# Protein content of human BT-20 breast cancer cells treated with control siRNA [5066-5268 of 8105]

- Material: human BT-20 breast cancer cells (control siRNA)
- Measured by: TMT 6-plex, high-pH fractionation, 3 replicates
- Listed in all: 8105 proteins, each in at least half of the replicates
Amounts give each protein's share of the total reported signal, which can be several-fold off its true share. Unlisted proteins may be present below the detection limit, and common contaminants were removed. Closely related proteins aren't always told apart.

PLOD2: 25 ppm; SEC14L2: 25 ppm; PXMP2: 25 ppm; POGK: 25 ppm; TXNDC17: 25 ppm; SPRYD7: 25 ppm; PRAF2: 25 ppm; WHAMM: 25 ppm; FAM120C: 25 ppm; COMTD1: 25 ppm; BOLA2: 25 ppm.
CKS1B: 25 ppm; TMCO4: 25 ppm; SRP19: 25 ppm; OSGEP: 25 ppm; TFE3: 25 ppm; SLC25A33: 25 ppm; GTF2A2: 25 ppm; MBOAT2: 25 ppm; BSDC1: 25 ppm; AKAP12: 25 ppm; UBL5: 25 ppm.
MEST: 25 ppm; TRUB2: 25 ppm; SCD5: 25 ppm; OPA3: 25 ppm; DAB2IP: 25 ppm; MKRN1: 25 ppm; EPHA1: 24 ppm; SS18: 24 ppm; PIP4P1: 24 ppm; CENPQ: 24 ppm; LAMTOR5: 24 ppm.
ITPKC: 24 ppm; MORC4: 24 ppm; ORC6: 24 ppm; NUDT16L1: 24 ppm; SREBF1: 24 ppm; HEG1: 24 ppm; INA: 24 ppm; MRM1: 24 ppm; ACP3: 24 ppm; SNF8: 24 ppm; ATPAF1: 24 ppm.
C16orf62: 24 ppm; GNA12: 24 ppm; GJA5: 24 ppm; RIN3: 24 ppm; MPDU1: 24 ppm; TTI1: 24 ppm; ZHX1: 24 ppm; BANP: 24 ppm; OSTM1: 24 ppm; BAX: 24 ppm; PHF1: 24 ppm.
UIMC1: 24 ppm; DPY19L4: 24 ppm; ACTR5: 24 ppm; SYK: 24 ppm; AGAP1: 24 ppm; SPPL2A: 24 ppm; CUL9: 24 ppm; ABCC10: 24 ppm; FAM3A: 24 ppm; SKA3: 24 ppm; RNF13: 24 ppm.
ORMDL1: 24 ppm; ZMIZ1: 24 ppm; LYPLAL1: 24 ppm; AFF1: 24 ppm; B4GAT1: 24 ppm; CAPN13: 24 ppm; COX17: 24 ppm; CCDC90B: 24 ppm; CTNNAL1: 24 ppm; MED27: 24 ppm; E9PCH4 (Rap guanine nucleotide exchange factor 6): 24 ppm.
TSC1: 24 ppm; RAD51AP1: 24 ppm; SNRPF: 24 ppm; C1RL: 24 ppm; UXT: 24 ppm; RCC1L: 24 ppm; PDCD2L: 24 ppm; SLC7A6: 24 ppm; YJU2: 24 ppm; C2orf43: 24 ppm; CCDC71L: 24 ppm.
SDSL: 24 ppm; LYRM4: 24 ppm; TREX1: 24 ppm; MYADM: 24 ppm; SELENOS: 24 ppm; RAB33B: 24 ppm; ECSIT: 24 ppm; SENP1: 24 ppm; DPYSL5: 24 ppm; TIMM29: 24 ppm; MCF2L: 24 ppm.
NSL1: 24 ppm; RILPL1: 24 ppm; TRIM3: 24 ppm; TSPAN6: 24 ppm; DPH5: 24 ppm; MGAT5: 24 ppm; PLGRKT: 24 ppm; CHST11: 24 ppm; PI4KB: 23 ppm; WASF1: 23 ppm; MEAF6: 23 ppm.
PTPRJ: 23 ppm; CPNE2: 23 ppm; EXOSC5: 23 ppm; MGRN1: 23 ppm; GRB7: 23 ppm; TUT4: 23 ppm; VPS41: 23 ppm; CMIP: 23 ppm; WWC3: 23 ppm; ALDH3A1: 23 ppm; NCS1: 23 ppm.
FBXO7: 23 ppm; PTK6: 23 ppm; KIAA1143: 23 ppm; ATXN1L: 23 ppm; CTDP1: 23 ppm; SENP6: 23 ppm; FIBP: 23 ppm; ATG4B: 23 ppm; CNST: 23 ppm; IMP3: 23 ppm; SCO2: 23 ppm.
TWSG1: 23 ppm; STING1: 23 ppm; MTFR1L: 23 ppm; PTPN3: 23 ppm; ZSWIM8: 23 ppm; SEMA4C: 23 ppm; GFER: 23 ppm; BCL7B: 23 ppm; COX14: 23 ppm; KTI12: 23 ppm; CISD3: 23 ppm.
HIVEP1: 23 ppm; CARNMT1: 23 ppm; NFATC3: 23 ppm; UROD: 23 ppm; TRIM13: 23 ppm; ZFYVE9: 23 ppm; ZNHIT6: 23 ppm; RNF123: 23 ppm; BTBD1: 23 ppm; DNAJC17: 23 ppm; SETD7: 23 ppm.
OAS1: 23 ppm; AGAP2: 23 ppm; SIGIRR: 23 ppm; PBX1: 23 ppm; NOL3: 23 ppm; ZNF292: 23 ppm; TMC4: 23 ppm; COX19: 23 ppm; SKP2: 23 ppm; TBCK: 23 ppm; JTB: 23 ppm.
CRELD2: 23 ppm; ZFAND6: 23 ppm; BRCC3: 23 ppm; LAMP1: 23 ppm; LIG4: 23 ppm; ACKR2: 23 ppm; ATP9B: 23 ppm; SYNPO: 23 ppm; NEO1: 23 ppm; RBM23: 23 ppm; SMYD2: 23 ppm.
KCTD18: 23 ppm; CPS1: 23 ppm; XRCC4: 23 ppm; VRK3: 23 ppm; NSMCE3: 23 ppm; ZNF618: 23 ppm; PLEKHG6: 23 ppm; TMEM192: 23 ppm; MRPS18C: 23 ppm; PIH1D1: 23 ppm; GET1: 23 ppm.
KIF20B: 23 ppm; CRLF3: 22 ppm; ATN1: 22 ppm; HLA-DRB1: 22 ppm; RFX1: 22 ppm; POLR2L: 22 ppm; NDUFAF3: 22 ppm; TAF6: 22 ppm; INIP: 22 ppm; LTV1: 22 ppm; PAPOLG: 22 ppm.
CLSTN3: 22 ppm; RAB4B: 22 ppm; JMY: 22 ppm; KAT6A: 22 ppm; CDK6: 22 ppm.